**Proximity labelling of lamin A with a direct APEX2 fusion in live human HEK293T cells**

Human HEK293T cells expressed either lamin A fused directly to the peroxidase APEX2 or APEX2 on its own. Adding biotin-phenol and hydrogen peroxide to live cells lets APEX2 tag proteins within a few nanometres with biotin, and these proteins were then captured on streptavidin beads and identified by mass spectrometry. Lamin A is a nuclear intermediate filament protein that forms the nuclear lamina beneath the inner nuclear membrane, and free APEX2 serves as a control for labelling that does not depend on lamin.

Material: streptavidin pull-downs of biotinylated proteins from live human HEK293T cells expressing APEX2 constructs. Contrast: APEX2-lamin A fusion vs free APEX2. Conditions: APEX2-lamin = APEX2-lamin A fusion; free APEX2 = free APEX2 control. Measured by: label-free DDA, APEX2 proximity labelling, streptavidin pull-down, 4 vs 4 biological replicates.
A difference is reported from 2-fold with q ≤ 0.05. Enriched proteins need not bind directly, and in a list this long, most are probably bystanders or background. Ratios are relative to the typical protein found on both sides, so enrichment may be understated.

Of 2504 proteins compared, 262 were enriched.

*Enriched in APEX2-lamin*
• LMNA  1600×, 4/4 agree, q=8e-13
• LMNB2  68×, 4/4 agree, q=2e-08
• LEMD2  40×, 4/4 agree, q=3e-08
• LMNB1  22×, 4/4 agree, q=2e-09
• SUN2  19×, 4/4 agree, q=5e-07
• MAD1L1  14×, 4/4 agree, q=5e-06
• UBR5  12×, 4/4 agree, q=2e-06
• LEMD3  12×, 4/4 agree, q=2e-07
• VRK2  10×, 4/4 agree, q=6e-05
• TPR  9.5×, 4/4 agree, q=4e-08
• TOR1AIP1  9.4×, 4/4 agree, q=2e-09
• SUN1  8.8×, 4/4 agree, q=2e-05
• WRNIP1  8.8×, 4/4 agree, q=2e-07
• TMEM201  7.7×, 4/4 agree, q=6e-06
• SENP1  7.5×, 4/4 agree, q=3e-07
• TCEAL4/TCEAL2  7.3×, 2/2 agree, q=0.0001
• DHX38  6×, 4/4 agree, q=3e-08
• TMPO  5.9×, 4/4 agree, q=2e-09
• PPP1R8  5.7×, 4/4 agree, q=1e-05
• C1orf52  5.5×, 4/4 agree, q=6e-05
• FAM50A  5.5×, 4/4 agree, q=2e-06
• ANP32A  5.4×, 4/4 agree, q=2e-07
• POM121C  4.9×, 4/4 agree, q=6e-06
• ALKBH5  4.9×, 4/4 agree, q=1e-07
• EYA3  4.9×, 4/4 agree, q=1e-06
• ZC3H4  4.8×, 4/4 agree, q=4e-06
• WDR70  4.8×, 4/4 agree, q=1e-06
• NCOR1  4.7×, 4/4 agree, q=7e-05
• MCM3AP  4.7×, 4/4 agree, q=2e-05
• AHCTF1  4.3×, 4/4 agree, q=3e-07
• RAI1  4.3×, 4/4 agree, q=8e-06
• SRSF2  4.3×, 4/4 agree, q=6e-08
• RNF20  4.2×, 4/4 agree, q=4e-05
• NUDT21  3.9×, 4/4 agree, q=1e-06
• PSME3  3.9×, 4/4 agree, q=4e-08
• NUP210  3.9×, 4/4 agree, q=2e-06
• DCAF1  3.8×, 4/4 agree, q=7e-07
• ZNF318  3.7×, 4/4 agree, q=1e-05
• PPP4R3A  3.7×, 4/4 agree, q=0.0001
• RPA2  3.7×, 4/4 agree, q=5e-07
• SMAP  3.7×, 4/4 agree, q=4e-05
• WDHD1  3.6×, 4/4 agree, q=2e-05
• RANBP3  3.6×, 4/4 agree, q=0.0001
• ARID1B  3.6×, 4/4 agree, q=5e-06
• POM121  3.6×, 4/4 agree, q=2e-06
• PRCC  3.6×, 4/4 agree, q=2e-07
• DBR1  3.6×, 4/4 agree, q=7e-05
• DCUN1D5  3.5×, 4/4 agree, q=0.0001
• ATRX  3.5×, 4/4 agree, q=4e-06
• PCYT1A/PCYT1B  3.5×, 4/4 agree, q=2e-06
• CD2BP2  3.5×, 4/4 agree, q=1e-05
• RPA1  3.5×, 4/4 agree, q=4e-08
• FMC1/LUC7L2  3.4×, 4/4 agree, q=2e-07
• CMTR1  3.4×, 4/4 agree, q=2e-05
• SUGP1  3.4×, 4/4 agree, q=0.0004
• RBM12  3.4×, 4/4 agree, q=1e-05
• RAD54L2  3.4×, 4/4 agree, q=1e-06
• HTATSF1  3.4×, 4/4 agree, q=9e-08
• QSER1  3.4×, 4/4 agree, q=9e-05
• TMEM43  3.3×, 4/4 agree, q=5e-08
• VRK3  3.3×, 4/4 agree, q=0.0008
• PDCD6  3.3×, 4/4 agree, q=8e-06
• PSPC1  3.3×, 4/4 agree, q=0.0002
• RBM27  3.3×, 4/4 agree, q=5e-05
• FTO  3.3×, 4/4 agree, q=1e-05
• GPATCH8  3.2×, 4/4 agree, q=5e-05
• RFX1  3.2×, 4/4 agree, q=2e-05
• BOD1L1  3.2×, 4/4 agree, q=2e-06
• ZNF503  3.2×, 4/4 agree, q=2e-05
• BRD4  3.2×, 4/4 agree, q=3e-05
• KMT2D  3.1×, 4/4 agree, q=1e-05
• ASH2L  3.1×, 4/4 agree, q=2e-06
• SETD1A  3.1×, 4/4 agree, q=5e-05
• SAE1  3.1×, 4/4 agree, q=1e-05
• BEND3  3.1×, 4/4 agree, q=0.0003
• ZMIZ1  3×, 4/4 agree, q=0.0008
• SART3  3×, 4/4 agree, q=2e-06
• PAPOLA  2.9×, 4/4 agree, q=2e-05
• POLE  2.9×, 4/4 agree, q=0.0001
• ZZZ3  2.9×, 4/4 agree, q=1e-05
• NCAPD3  2.9×, 4/4 agree, q=0.0001
• TRRAP  2.9×, 4/4 agree, q=0.002
• PPM1G  2.8×, 4/4 agree, q=1e-06
• NUP153  2.8×, 4/4 agree, q=6e-07
• QRICH1  2.8×, 4/4 agree, q=7e-05
• SUMO2  2.8×, 4/4 agree, q=5e-06
• ZC3H18  2.8×, 4/4 agree, q=0.0001
• XPO1  2.8×, 4/4 agree, q=2e-07
• CCNT1  2.8×, 4/4 agree, q=2e-06
• FOXK1  2.8×, 4/4 agree, q=0.0005
• ACACA  2.8×, 4/4 agree, q=3e-05
• LUC7L3  2.8×, 4/4 agree, q=5e-07
• HMGB1/HMGB1P1  2.7×, 4/4 agree, q=9e-05
• ZBTB10  2.7×, 4/4 agree, q=1e-05
• CDK9  2.7×, 3/3 agree, q=0.02
• TASOR2  2.7×, 4/4 agree, q=0.003
• PPIL4  2.7×, 4/4 agree, q=7e-06
• NACC1  2.7×, 4/4 agree, q=0.003
• U2AF2  2.7×, 4/4 agree, q=7e-06
• TLE3  2.7×, 4/4 agree, q=2e-06
• GCA  2.7×, 4/4 agree, q=0.0006
• RNASEH2B  2.7×, 4/4 agree, q=9e-05
• PABPN1/BCL2L2  2.6×, 4/4 agree, q=0.0002
• DDX41  2.6×, 4/4 agree, q=0.0002
• NXF1  2.6×, 4/4 agree, q=2e-06
• RFT1  2.6×, 4/4 agree, q=0.0009
• CDK13  2.6×, 4/4 agree, q=0.001
• ANP32B  2.6×, 4/4 agree, q=0.001
• SMARCE1  2.6×, 4/4 agree, q=0.0002
• RBBP5  2.6×, 4/4 agree, q=0.001
• SF1  2.6×, 4/4 agree, q=0.0005
• CHD7  2.6×, 4/4 agree, q=4e-05
• EMD  2.6×, 4/4 agree, q=3e-07
• LIG1  2.6×, 4/4 agree, q=0.006
• CWF19L1  2.5×, 4/4 agree, q=4e-05
• KDM1A  2.5×, 4/4 agree, q=2e-05
• FANCI  2.5×, 4/4 agree, q=2e-05
• CBX2  2.5×, 4/4 agree, q=0.0008
• ASPH  2.5×, 3/3 agree, q=0.006
• NEMP1  2.5×, 3/3 agree, q=0.001
• H2AX  2.5×, 2/2 agree, q=0.0003
• USP22  2.5×, 4/4 agree, q=6e-05
• XRCC1  2.5×, 4/4 agree, q=0.0003
• PBRM1  2.5×, 4/4 agree, q=1e-05
• CREBBP  2.5×, 4/4 agree, q=4e-05
• TCF20  2.5×, 4/4 agree, q=0.003
• PRPF39  2.5×, 4/4 agree, q=0.003
• TRIM33  2.5×, 4/4 agree, q=3e-05
• RCOR1  2.4×, 4/4 agree, q=0.0004
• DHX16  2.4×, 4/4 agree, q=0.0002
• NASP  2.4×, 4/4 agree, q=2e-05
• CPSF6  2.4×, 4/4 agree, q=2e-05
• TRIM24  2.4×, 4/4 agree, q=0.008
• DDX42  2.4×, 4/4 agree, q=3e-06
• IWS1  2.4×, 3/3 agree, q=0.002
• HLTF  2.4×, 4/4 agree, q=1e-05
• RBM6  2.4×, 4/4 agree, q=7e-06
• TMX1  2.4×, 4/4 agree, q=4e-06
• NOSIP  2.4×, 4/4 agree, q=0.0002
• SRI  2.4×, 4/4 agree, q=0.0002
• CENPC  2.4×, 4/4 agree, q=0.0002
• LIG3  2.4×, 4/4 agree, q=5e-05
• ATP13A1  2.4×, 4/4 agree, q=0.01
• MSH2  2.3×, 4/4 agree, q=0.0002
• GATAD2A  2.3×, 4/4 agree, q=0.0001
• SRSF11  2.3×, 4/4 agree, q=0.0001
• GATAD2B  2.3×, 4/4 agree, q=5e-05
• MEPCE  2.3×, 4/4 agree, q=0.001
• RAN  2.3×, 4/4 agree, q=3e-07
• SMPD4  2.3×, 4/4 agree, q=6e-05
• SMNDC1  2.3×, 4/4 agree, q=5e-05
• LMAN2L  2.3×, 4/4 agree, q=9e-06
• RAD50  2.3×, 4/4 agree, q=0.0002
• MSH3  2.3×, 4/4 agree, q=0.0003
• SRSF6  2.3×, 4/4 agree, q=8e-06
• MCM2  2.3×, 4/4 agree, q=2e-06
• PPIL2  2.3×, 4/4 agree, q=0.0009
• RECQL  2.3×, 4/4 agree, q=8e-07
• TRIM28  2.3×, 4/4 agree, q=8e-07
• CHD1  2.3×, 4/4 agree, q=2e-05
• CPSF7  2.3×, 4/4 agree, q=1e-05
• NUP50  2.3×, 4/4 agree, q=0.0002
• NUP85  2.3×, 4/4 agree, q=0.0002
• HNRNPLL  2.3×, 4/4 agree, q=0.0002
• DNAJC9  2.3×, 4/4 agree, q=0.0002
• STAG2  2.3×, 4/4 agree, q=5e-05
• HDGF  2.3×, 4/4 agree, q=8e-07
• TMEM263  2.3×, 4/4 agree, q=0.0002
• HNRNPA1/HNRNPA1L2/HNRNPA1L3  2.3×, 4/4 agree, q=6e-06
• RAMAC/RAMACL  2.3×, 3/3 agree, q=0.0006
• TCEA1  2.3×, 4/4 agree, q=0.0002
• DDX46  2.2×, 4/4 agree, q=4e-06
• YEATS2  2.2×, 4/4 agree, q=0.0002
• CDK11B  2.2×, 4/4 agree, q=0.0003
• C9orf78  2.2×, 4/4 agree, q=0.002
• TMA16  2.2×, 3/3 agree, q=0.01
• NELFE  2.2×, 4/4 agree, q=0.0006
• LRRC41  2.2×, 4/4 agree, q=0.002
• RBM10  2.2×, 4/4 agree, q=1e-05
• NDUFS7  2.2×, 2/2 agree, q=0.01
• CTBP2  2.2×, 4/4 agree, q=2e-05
• TRMT1  2.2×, 4/4 agree, q=0.0004
• FANCD2  2.2×, 4/4 agree, q=0.001
• WAPL  2.2×, 4/4 agree, q=1e-05
• NELFA  2.2×, 4/4 agree, q=0.0002
• RB1  2.2×, 2/2 agree, q=0.02
• RPRD1B  2.2×, 4/4 agree, q=0.0002
• CBX5  2.2×, 4/4 agree, q=4e-06
• RREB1  2.2×, 4/4 agree, q=0.0003
• RBM17  2.2×, 4/4 agree, q=0.0006
• MORC3  2.2×, 4/4 agree, q=0.0008
• USP36  2.2×, 4/4 agree, q=0.0007
• SUPT16H  2.2×, 4/4 agree, q=4e-06
• RCC2  2.2×, 4/4 agree, q=1e-06
• SMU1  2.2×, 4/4 agree, q=0.0005
• POLA1  2.2×, 4/4 agree, q=0.0001
• NUP133  2.2×, 4/4 agree, q=5e-05
• AQR  2.2×, 4/4 agree, q=3e-05
• BPTF  2.1×, 4/4 agree, q=2e-05
• HMGB2  2.1×, 4/4 agree, q=0.0009
• RBM22  2.1×, 4/4 agree, q=6e-06
• USP7  2.1×, 4/4 agree, q=4e-06
• KDM3B  2.1×, 4/4 agree, q=0.0002
• GTF2F2  2.1×, 4/4 agree, q=0.002
• DNMT3A  2.1×, 4/4 agree, q=0.002
• XPO5  2.1×, 4/4 agree, q=1e-05
• SRCAP  2.1×, 4/4 agree, q=1e-05
• HNRNPUL1  2.1×, 4/4 agree, q=2e-06
• BRD2  2.1×, 4/4 agree, q=0.0004
• SEC61A1  2.1×, 4/4 agree, q=0.0001
• ATAD2B  2.1×, 4/4 agree, q=0.002
• MSH6  2.1×, 4/4 agree, q=2e-05
• SMARCD1  2.1×, 4/4 agree, q=0.0002
• SMARCA1  2.1×, 4/4 agree, q=0.0008
• TKT  2.1×, 4/4 agree, q=1e-06
• DROSHA  2.1×, 4/4 agree, q=0.03
• MDN1  2.1×, 4/4 agree, q=1e-05
• ZNF24  2.1×, 2/2 agree, q=0.01
• RBM8A  2.1×, 4/4 agree, q=1e-05
• EED  2.1×, 4/4 agree, q=0.003
• RNF40  2.1×, 4/4 agree, q=2e-05
• TAGLN2  2.1×, 4/4 agree, q=2e-06
• TFIP11  2.1×, 4/4 agree, q=0.0002
• NBN  2.1×, 4/4 agree, q=0.0001
• NSD1  2.1×, 4/4 agree, q=0.001
• ZNF281  2.1×, 4/4 agree, q=0.008
• ALG5  2.1×, 4/4 agree, q=0.05
• NCL  2.1×, 4/4 agree, q=5e-05
• CLPTM1  2.1×, 4/4 agree, q=0.01
• URB1  2.1×, 4/4 agree, q=0.04
• SAMHD1  2.1×, 4/4 agree, q=4e-05
• PGP  2.1×, 3/3 agree, q=0.002
• UBA2  2.1×, 4/4 agree, q=0.02
• AK4  2.1×, 4/4 agree, q=0.008
• FUS  2×, 4/4 agree, q=1e-06
• RFC1  2×, 4/4 agree, q=0.0003
• NUP160  2×, 4/4 agree, q=3e-05
• AFF4  2×, 4/4 agree, q=0.01
• GTF2I  2×, 4/4 agree, q=2e-06
• PARP1  2×, 4/4 agree, q=1e-06
• SETD2  2×, 4/4 agree, q=0.0004
• C1QBP  2×, 2/2 agree, q=0.006
• DNAJC8  2×, 4/4 agree, q=0.001
• BOLA2  2×, 4/4 agree, q=0.003
• PAXBP1  2×, 4/4 agree, q=0.003
• GMPS  2×, 4/4 agree, q=1e-05
• SLC4A1AP  2×, 4/4 agree, q=1e-05
• FOXC1  2×, 4/4 agree, q=0.003
• TMX3  2×, 3/3 agree, q=0.002
• MCM3  2×, 4/4 agree, q=1e-05
• NUP107  2×, 4/4 agree, q=2e-05
• MCM4  2×, 4/4 agree, q=9e-06
• BCS1L  2×, 2/2 agree, q=0.01

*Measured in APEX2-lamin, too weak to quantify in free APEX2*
• JAKMIP1  4/4 replicates
• ZRANB2  4/4 replicates
• KHDRBS3  4/4 replicates
• DAXX  4/4 replicates
• TLE1/TLE2  4/4 replicates
• LUC7L  4/4 replicates
• CFDP1  4/4 replicates
• GPKOW  4/4 replicates
• SET/SETSIP  4/4 replicates

Besides lamin A itself, which is both the overexpressed bait and a labelling target, the enriched proteins are dominated by the nuclear lamina and inner nuclear membrane: lamins B1 and B2, LEMD2, MAN1 (LEMD3), SUN1, SUN2, LAP1 (TOR1AIP1), LAP2 (TMPO) and emerin, together with nuclear pore components such as TPR and NUP133. Free APEX2 labels cytoplasmic and membrane proteins widely, so this comparison favours nuclear proteins in general as well as specific lamin neighbours.